## Water-insoluble proteins of the rhesus macaque lens nucleus at 4 years of age

Lens nuclei from young female rhesus macaques were homogenised in aqueous buffer. The pellet left after one wash was dissolved in SDS to give the water-insoluble fraction. This fraction holds membranes, the cytoskeleton and any crystallins that have become insoluble.

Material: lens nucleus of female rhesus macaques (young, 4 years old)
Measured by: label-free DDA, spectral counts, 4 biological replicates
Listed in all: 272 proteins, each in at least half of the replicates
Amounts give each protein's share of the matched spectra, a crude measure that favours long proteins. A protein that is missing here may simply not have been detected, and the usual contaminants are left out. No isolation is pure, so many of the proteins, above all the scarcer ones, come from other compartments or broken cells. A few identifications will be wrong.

gene_name	protein	amount (%)	detected_in
CRYAA	Alpha-crystallin A chain	18	4/4
CRYAB	Alpha-crystallin B chain	11	4/4
BFSP2	Beaded filament structural protein 2	9.5	4/4
BFSP1	Filensin	9	4/4
CRYBB2	Crystallin beta B2	4.2	4/4
CRYBB1	Crystallin beta B1	3.2	4/4
CRYBA1	Crystallin beta A1	2.6	4/4
CRYGC	Gamma-crystallin C	2.2	4/4
BHMT2	Betaine--homocysteine S-methyltransferase 2	2.1	4/4
CRYGS	Crystallin gamma S	1.8	4/4
CRYBB3	Crystallin beta B3	1.8	4/4
ACTG1	Actin gamma 1	1.7	4/4
CRYBA4	Crystallin beta A4	1.5	4/4
SPTAN1	Spectrin alpha chain, brain isoform 2	1.5	4/4
GJA8	Gap junction protein	1.4	4/4
SPTBN1	Spectrin beta chain	1.2	4/4
PLEC	Plectin	1.2	4/4
HSPB1	Heat shock protein beta-1	1.1	4/4
CRYGD	Crystallin gamma D	1.1	4/4
VIM	Vimentin	0.96	4/4
GAPDH	Glyceraldehyde-3-phosphate dehydrogenase	0.84	4/4
SERPINB6	Serpin family B member 6	0.73	4/4
CRYGB	Crystallin gamma B	0.69	4/4
CRYBA2	Crystallin beta A2	0.69	4/4
BASP1	Brain abundant membrane attached signal protein 1	0.61	4/4
ALDH1A1	Aldehyde dehydrogenase 1 family member A1	0.59	4/4
ANK2	Ankyrin 2	0.53	4/4
PRDX6	Peroxiredoxin-6	0.51	4/4
ENO1	phosphopyruvate hydratase	0.5	4/4
HSP90AA1	Heat shock protein 90 alpha family class A member 1	0.47	4/4
CRYGA	Crystallin gamma A	0.43	4/4
SLC2A1	Solute carrier family 2, facilitated glucose transporter member 1	0.41	4/4
NRCAM	Neuronal cell adhesion molecule	0.35	4/4
LOC711450	Beta/gamma crystallin 'Greek key' domain-containing protein	0.33	4/4
ARVCF	ARVCF delta catenin family member	0.33	4/4
PGM5	Phosphoglucomutase 5	0.33	4/4
TUBA1C	Tubulin alpha chain	0.31	4/4
IPO5	Importin 5	0.31	4/4
KPNB1	Karyopherin subunit beta 1	0.31	4/4
LDHA	L-lactate dehydrogenase	0.29	4/4
PRX	Periaxin	0.29	4/4
FLNA	Filamin A	0.28	4/4
CTNNB1	Catenin beta-1	0.27	4/4
LSAMP	Limbic system associated membrane protein	0.27	4/4
NDRG1	N-myc downstream regulated 1	0.27	4/4
GJA3	Gap junction protein	0.27	4/4
EEF1A1	Elongation factor 1-alpha	0.27	4/4
LGSN	Lengsin, lens protein with glutamine synthetase domain	0.26	4/4
A0A1D5R147	Pyruvate kinase	0.26	4/4
GSTP1	Glutathione S-transferase P	0.25	4/4
CLTC	Clathrin heavy chain	0.22	4/4
SORD	Sorbitol dehydrogenase	0.22	4/4
EPB41L2	Erythrocyte membrane protein band 4.1 like 2	0.2	4/4
CA2	Carbonic anhydrase	0.2	4/4
FABP5	Fatty acid binding protein 5	0.19	4/4
DYNC1H1	Dynein cytoplasmic 1 heavy chain 1	0.18	4/4
CTNNA2	Catenin alpha 2	0.18	4/4
AQP5	Aquaporin-5	0.17	4/4
CDH2	Cadherin 2	0.17	4/4
ALDOC	Fructose-bisphosphate aldolase	0.17	4/4
MSN	Moesin	0.17	4/4
GPI	Glucose-6-phosphate isomerase	0.17	4/4
VCP	Transitional endoplasmic reticulum ATPase	0.16	4/4
CFL2	Cofilin-2	0.16	4/4
YWHAZ	14-3-3 protein zeta/delta	0.15	4/4
LCTL	Lactase like	0.15	4/4
TUBB	Tubulin beta chain	0.15	4/4
EIF4A2	ATP-dependent RNA helicase	0.13	4/4
FLNC	Filamin C	0.13	4/4
LOC710798	Pyruvate kinase	0.12	4/4
GSS	Glutathione synthetase	0.12	4/4
YWHAE	14-3-3 protein epsilon	0.12	4/4
PCMT1	Protein-L-isoaspartate O-methyltransferase	0.12	4/4
PGAM1	Phosphoglycerate mutase	0.12	4/4
EPB41	Protein 4.1	0.11	4/4
RAC1	Rac family small GTPase 1	0.11	4/4
GDI2	Rab GDP dissociation inhibitor	0.11	4/4
CCT3	T-complex protein 1 subunit gamma	0.11	4/4
PARK7	protein deglycase	0.11	4/4
PGK1	Phosphoglycerate kinase	0.1	4/4
ALDOA	Fructose-bisphosphate aldolase	0.1	4/4
LIM2	Lens fiber membrane intrinsic protein	0.1	4/4
CAND1	Cullin associated and neddylation dissociated 1	0.1	4/4
ACTC1	Actin alpha cardiac muscle 1	0.1	4/4
COTL1	Coactosin like F-actin binding protein 1	0.1	4/4
HSPA8	Heat shock cognate 71 kDa protein isoform 1	0.089	4/4
DPYSL2	Dihydropyrimidinase like 2	0.087	4/4
SMCO3	Single-pass membrane protein with coiled-coil domains 3	0.085	4/4
RUVBL1	RuvB-like helicase	0.083	4/4
CDC42	Cell division control protein 42 homolog	0.082	4/4
FN3KRP	protein-ribulosamine 3-kinase	0.081	4/4
TDRD7	Tudor domain-containing protein 7	0.078	4/4
ARF1	ADP ribosylation factor 1	0.077	4/4
TBCB	Tubulin-folding cofactor B	0.077	4/4
SPTB	Spectrin beta chain	0.075	4/4
NAALAD2	N-acetylated alpha-linked acidic dipeptidase 2	0.075	4/4
TKT	Transketolase	0.073	4/4
TPI1	Triosephosphate isomerase	0.072	4/4
CRYGN	Crystallin gamma N	0.071	4/4
CCT7	T-complex protein 1 subunit eta	0.071	4/4
CCT6A	Chaperonin containing TCP1 subunit 6A	0.07	4/4
RHOA	Ras homolog family member A	0.069	4/4
EEF2	Elongation factor 2	0.068	4/4
ATP6V1A	H(+)-transporting two-sector ATPase	0.067	4/4
GDI1	Rab GDP dissociation inhibitor	0.066	4/4
NAP1L4	Nucleosome assembly protein 1 like 4	0.065	4/4
PPL	Periplakin	0.065	4/4
RAB11B	RAB11B, member RAS onco family	0.064	4/4
PPIA	Peptidyl-prolyl cis-trans isomerase A	0.064	4/4
G6PD	Glucose-6-phosphate 1-dehydrogenase	0.064	4/4
RUVBL2	RuvB-like helicase	0.063	4/4
RAB6A	RAB6A, member RAS onco family	0.063	4/4
SOD1	Superoxide dismutase [Cu-Zn]	0.061	4/4
UCHL1	Ubiquitin carboxyl-terminal hydrolase	0.06	4/4
YKT6	Synaptobrevin homolog YKT6	0.059	4/4
WDR1	WD repeat domain 1	0.058	4/4
SPTBN2	Spectrin beta chain	0.058	4/4
TUBA3D	Tubulin alpha chain	0.056	4/4
NPEPPS	Aminopeptidase	0.056	4/4
RAN	GTP-binding nuclear protein Ran	0.054	4/4
PPP2R1A	Protein phosphatase 2 scaffold subunit Aalpha	0.053	4/4
CCT4	T-complex protein 1 subunit delta	0.053	4/4
PYGB	Alpha-1,4 glucan phosphorylase	0.049	4/4
PRKAR1A	Protein kinase cAMP-dependent type I regulatory subunit alpha	0.049	4/4
HSPA4	Heat shock 70 kDa protein 4	0.048	4/4
DSTN	Destrin isoform a	0.048	4/4
ENO3	phosphopyruvate hydratase	0.048	4/4
CCT2	T-complex protein 1 subunit beta	0.048	4/4
CADM3	Cell adhesion molecule 3	0.047	4/4
MIP	Major intrinsic protein of lens fiber	0.045	4/4
PEBP1	Phosphatidylethanolamine binding protein 1	0.044	4/4
IDH1	Isocitrate dehydrogenase	0.042	4/4
CERK	Ceramide kinase	0.042	4/4
YWHAG	14-3-3 protein gamma	0.041	4/4
EIF3A	Eukaryotic translation initiation factor 3 subunit A	0.041	4/4
FHL1	Four and a half LIM domains 1	0.041	4/4
CAP1	Adenylyl cyclase-associated protein	0.04	4/4
UBC	Ubiquitin-like domain-containing protein	0.04	4/4
ADH5	S-(hydroxymethyl)glutathione dehydrogenase	0.036	4/4
GPD1	Glycerol-3-phosphate dehydrogenase	0.035	4/4
NACA	Nascent polypeptide associated complex subunit alpha	0.035	4/4
TP53I3	Tumor protein p53 inducible protein 3	0.035	4/4
MYH10	Myosin heavy chain 10	0.035	3/4
ALB	Albumin	0.034	4/4
CBR1	carbonyl reductase (NADPH)	0.034	4/4
TCP1	T-complex protein 1 subunit alpha	0.033	4/4
DDAH1	dimethylargininase	0.031	3/4
RDX	Radixin	0.031	4/4
BLVRA	Biliverdin reductase A	0.031	4/4
PRDX1	Peroxiredoxin-1	0.031	4/4
PSMC5	26S protease regulatory subunit 8 isoform 1	0.03	4/4
PRKACA	cAMP-dependent protein kinase	0.03	4/4
RAB5B	RAB5B, member RAS onco family	0.03	4/4
ARL3	ADP ribosylation factor like GTPase 3	0.03	4/4
CCT5	T-complex protein 1 subunit epsilon	0.03	4/4
UBA1	E1 ubiquitin-activating enzyme	0.029	4/4
CCT8	T-complex protein 1 subunit theta	0.029	3/4
ATP1A1	Sodium/potassium-transporting ATPase subunit alpha	0.029	4/4
PGD	6-phosphogluconate dehydrogenase, decarboxylating	0.029	4/4
EPB41L1	Erythrocyte membrane protein band 4.1 like 1	0.029	4/4
CFL1	Cofilin 1	0.028	4/4
MYO18A	Myosin XVIIIA	0.025	4/4
MYH14	Myosin heavy chain 14	0.025	4/4
RAP2B	Ras-related protein Rap-2	0.025	3/4
CADM2	Cell adhesion molecule 2	0.025	4/4
MVP	Major vault protein	0.025	3/4
TSN	Translin	0.024	3/4
FDPS	Farnesyl pyrophosphate synthase	0.024	4/4
TPT1	Tumor protein, translationally-controlled 1	0.024	4/4
CYRIB	CYFIP related Rac1 interactor B	0.024	4/4
RAB1A	RAB1A, member RAS onco family	0.023	4/4
RAB2A	RAB2A, member RAS onco family	0.023	4/4
NAGK	N-acetyl-D-glucosamine kinase	0.023	4/4
NAPA	NSF attachment protein alpha	0.023	4/4
CST3	Cystatin-C	0.023	4/4
MGLL	Monoglyceride lipase	0.023	4/4
UBE2K	E2 ubiquitin-conjugating enzyme	0.023	3/4
CAV1	Caveolin 1	0.023	3/4
NUDT4	diphosphoinositol-polyphosphate diphosphatase	0.023	3/4
GPX4	Glutathione peroxidase	0.023	4/4
NCAM1	Neural cell adhesion molecule 1	0.022	4/4
ANK3	Ankyrin 3	0.022	4/4
ACTN1	Actinin alpha 1	0.019	4/4
MTPN	Myotrophin	0.019	4/4
GPS1	G protein pathway suppressor 1	0.018	3/4
CUL5	Cullin 5	0.018	2/4
TUBB2B	Tubulin beta chain	0.018	4/4
TUBA4A	Tubulin alpha chain	0.018	4/4
PSMD2	26S proteasome non-ATPase regulatory subunit 2	0.018	3/4
GNB1	G protein subunit beta 1	0.018	3/4
TSNAX	Translin associated factor X	0.018	4/4
FKBP4	peptidylprolyl isomerase	0.018	3/4
PTPA	Serine/threonine-protein phosphatase 2A activator	0.018	4/4
HSP90AB1	Heat shock protein 90 alpha family class B member 1	0.017	4/4
CHORDC1	Cysteine and histidine-rich domain-containing protein 1	0.017	3/4
GSTM2	Glutathione S-transferase	0.017	4/4
PALM2AKAP2	PALM2 and AKAP2 fusion	0.017	3/4
CD47	Leukocyte surface antigen CD47	0.017	4/4
PIP5KL1	Phosphatidylinositol-4-phosphate 5-kinase like 1	0.017	4/4
AKR1A1	Aldo-keto reductase family 1 member A1	0.017	4/4
C14H11orf91	UPAR/Ly6 domain-containing protein	0.017	4/4
ABLIM1	Actin binding LIM protein 1	0.017	4/4
EIF3M	Eukaryotic translation initiation factor 3 subunit M	0.017	3/4
PSMC3	26S protease regulatory subunit 6A	0.017	4/4
PKLR	Pyruvate kinase	0.017	4/4
YWHAB	Tyrosine 3-monooxygenase/tryptophan 5-monooxygenase activation protein beta	0.017	3/4
TCF20	Transcription factor 20	0.017	3/4
SEC14L2	SEC14 like lipid binding 2	0.013	2/4
COMT	Catechol-O-methyltransferase	0.013	3/4
PRNP	Major prion protein	0.013	4/4
SYPL1	Synaptophysin like 1	0.013	3/4
EIF4A1	ATP-dependent RNA helicase	0.013	3/4
CONT_126		0.013	3/4
UCHL3	Ubiquitin carboxyl-terminal hydrolase	0.013	3/4
ADSL	Adenylosuccinate lyase	0.012	2/4
OLA1	Obg-like ATPase 1	0.012	2/4
BLVRB	Biliverdin reductase B	0.012	2/4
ME1	Malic enzyme	0.012	3/4
UBE2N	Ubiquitin conjugating enzyme E2 N	0.012	4/4
S100A4	Protein S100	0.012	3/4
TUBB3	Tubulin beta chain	0.012	4/4
EIF2S1	Eukaryotic translation initiation factor 2 subunit 1	0.012	4/4
LOC694593	phosphopyruvate hydratase	0.012	4/4
RAB7A	RAB7A, member RAS onco family	0.012	4/4
AHSA1	Activator of 90 kDa heat shock protein ATPase homolog 1	0.012	3/4
MDH1	Malate dehydrogenase	0.012	3/4
STAT1	Signal transducer and activator of transcription	0.012	3/4
ACTBL2	Actin beta like 2	0.012	3/4
DCTN1	Dynactin subunit 1	0.012	3/4
APPL2	Adaptor protein, phosphotyrosine interacting with PH domain and leucine zipper 2	0.012	3/4
STAMBPL1	Tumor necrosis factor receptor superfamily member 6	0.012	3/4
PTGDS	Prostaglandin D2 synthase	0.012	3/4
CAPS	Calcyphosine	0.012	4/4
SHTN1	Shootin-1	0.012	3/4
USP5	Ubiquitin carboxyl-terminal hydrolase	0.012	4/4
PSMA4	Proteasome subunit alpha type	0.012	4/4
CDC42EP4	CDC42 effector protein 4	0.012	3/4
KPNA3	Importin subunit alpha	0.012	3/4
IMPA1	Inositol-1-monophosphatase	0.012	4/4
FLOT1	Flotillin-1	0.012	3/4
PRPS1L1	ribose-phosphate diphosphokinase	0.012	4/4
H4C6	Histone H4	0.012	4/4
PSMD3	26S proteasome non-ATPase regulatory subunit 3	0.012	4/4
ACTR1A	Actin related protein 1A	0.012	4/4
GYG1	Glycogenin 1	0.012	3/4
F6SB08	60S ribosomal protein L10P insertion domain-containing protein	0.012	3/4
PFN1	Profilin	0.011	2/4
PFKL	ATP-dependent 6-phosphofructokinase	0.011	2/4
PLIN3	Perilipin	0.011	3/4
PSMB5	Proteasome subunit beta	0.011	3/4
RTCA	RNA 3'-terminal-phosphate cyclase (ATP)	0.011	3/4
HNRNPH1	Heteroous nuclear ribonucleoprotein H1	0.011	3/4
RAB14	Ras-related protein Rab-14	0.0064	2/4
OXSR1	non-specific serine/threonine protein kinase	0.0064	2/4
KPNA6	Importin subunit alpha	0.0064	2/4
PLEKHH1	Pleckstrin homology, MyTH4 and FERM domain containing H1	0.0064	2/4
XPNPEP1	X-prolyl aminopeptidase 1	0.0064	2/4
CUL3	Cullin-3	0.0064	2/4
ARL2	ADP-ribosylation factor-like protein 2	0.0061	2/4
ETF1	Eukaryotic peptide chain release factor subunit 1	0.0061	2/4
BSG	Basigin	0.0061	2/4
LOC720791	Ribonuclease inhibitor	0.0061	2/4
GNAI2	G protein subunit alpha i2	0.0061	2/4
PABPC1	Polyadenylate-binding protein	0.0061	2/4
TCEB2	Elongin B	0.0061	2/4
CYB5R3	NADH-cytochrome b5 reductase	0.0057	2/4
RACK1	Small ribosomal subunit protein RACK1	0.0057	2/4
PSMA6	Proteasome subunit alpha type	0.0057	2/4
PALM	Paralemmin	0.0055	2/4
ACTR3	Actin-related protein 3	0.0055	2/4
CAVIN1	Caveolae associated protein 1	0.0055	2/4
ANXA5	Annexin	0.0055	2/4

Alpha-crystallins A and B lead the list, ahead of the lens-specific beaded filament proteins filensin (BFSP1) and phakinin (BFSP2). Fibre-cell membrane and junction proteins also appear, including connexin-50 (GJA8), connexin-46 (GJA3) and the glucose transporter SLC2A1. So do spectrins, plectin and ankyrin, which make up the membrane skeleton.